TNF-α and IL-1α stimulation of wild-type mouse primary astrocytes: negative-mode polar metabolites

Astrocytes cultured from the brains of newborn wild-type mice were treated for 24 hours with TNF-α (30 ng/mL) and IL-1α (3 ng/mL), or left untreated. This cytokine pair is widely used to push astrocytes into an inflammatory reactive state. Purine nucleoside phosphorylase (PNP) splits inosine into hypoxanthine and ribose-1-phosphate, and the ribose can then feed glycolysis. Extracts were measured with a targeted panel of amino acids, organic acids, sugar phosphates and nucleotide-related compounds.

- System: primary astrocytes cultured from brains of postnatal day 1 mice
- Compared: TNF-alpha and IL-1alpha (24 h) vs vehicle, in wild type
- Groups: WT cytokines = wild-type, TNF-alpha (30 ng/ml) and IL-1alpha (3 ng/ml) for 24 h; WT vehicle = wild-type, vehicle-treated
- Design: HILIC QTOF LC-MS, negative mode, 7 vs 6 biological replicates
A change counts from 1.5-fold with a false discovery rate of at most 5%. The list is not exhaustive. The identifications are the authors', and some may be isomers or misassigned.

Of 27 compounds tested, 1 was higher and none lower in “WT cytokines” than in “WT vehicle”.

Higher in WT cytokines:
Hypoxanthine: 1.9×, 7/7 agree.

Hypoxanthine, the purine base released when PNP cleaves inosine, rose about 1.9-fold after cytokine exposure. This fits greater breakdown of inosine by reactive astrocytes. The panel is small, and some of its features carry ambiguous annotations.